**Bos taurus RACK1 – Small ribosomal subunit protein RACK1**

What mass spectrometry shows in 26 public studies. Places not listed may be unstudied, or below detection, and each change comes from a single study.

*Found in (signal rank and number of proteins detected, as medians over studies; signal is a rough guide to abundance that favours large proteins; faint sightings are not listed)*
* MDBK cells (Bos taurus with Caprine alphaherpesvirus 1)	rank 59 of 3100 (1 study)
* MDBK cells	rank 62 of 3100 (1 study)
* myoblasts	rank 130 of 4800 (1 study)
* corpus luteum	rank 130 of 1700 (1 study)
* granulosa cells	rank 220 of 4100 (1 study)
* cumulus cells	rank 160 of 2100 (1 study)
* anterior pituitary	rank 240 of 3800 (1 study)
* endometrial epithelial cells	rank 200 of 1700 (1 study)
* rumen epithelium	rank 290 of 3000 (1 study)
* blastocyst	rank 280 of 2200 (2 studies, 130 to 420)
* submandibular gland	rank 340 of 3100 (1 study)
* testis	rank 550 of 4400 (1 study)
* arcuate nucleus	rank 640 of 4300 (1 study)
* kidney	rank 780 of 5200 (1 study)
* liver	rank 320 of 720 (1 study)
* 4-6 cell embryo	rank 540 of 1600 (1 study)
* milk somatic cells	rank 560 of 1500 (1 study)
* oocytes	rank 490 of 840 (1 study)
* 8-12 cell embryo	rank 770 of 1600 (1 study)
* skeletal muscle	rank 620 of 940 (1 study)
* sperm	rank 1700 of 2500 (1 study)

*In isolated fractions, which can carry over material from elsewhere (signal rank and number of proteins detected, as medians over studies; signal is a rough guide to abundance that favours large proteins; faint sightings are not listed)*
* ovarian cortex, decellularized extracellular matrix	rank 96 of 1900 (1 study)
* endometrium, decellularized extracellular matrix	rank 100 of 1900 (1 study)
* oviduct, decellularized extracellular matrix	rank 130 of 2500 (1 study)
* ovarian medulla, decellularized extracellular matrix	rank 120 of 2200 (1 study)
* BL20 cells, extracellular vesicles (Bos taurus with Theileria annulata)	rank 90 of 810 (1 study)
* bone, hydroxylamine extract	rank 97 of 410 (1 study)
* uterine fluid, extracellular vesicles	rank 240 of 1600 (2 studies, 120 to 350)
* lens cortex, soluble fraction	rank 210 of 710 (1 study)

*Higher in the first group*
* culture medium of knee articular cartilage explants from 1-2-week-old calves; TNFα/IL-6/sIL-6R cytokines vs untreated: 2.8-fold (n=3)

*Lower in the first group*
* corpus luteum of German Fleckvieh dairy cows; estrous cycle day 8-12 vs day 5-7: 1.9-fold (n=8)
* primary bovine myoblast lines derived from skeletal muscle and expanded in culture; conventional differentiation medium vs undifferentiated myoblasts in myoblast medium: 1.9-fold (n=2)

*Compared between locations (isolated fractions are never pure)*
* insoluble fraction of lens cortex fiber cells from bovine lenses; outer cortex region 1 vs outer cortex region 2: 2.2-fold higher (n=4)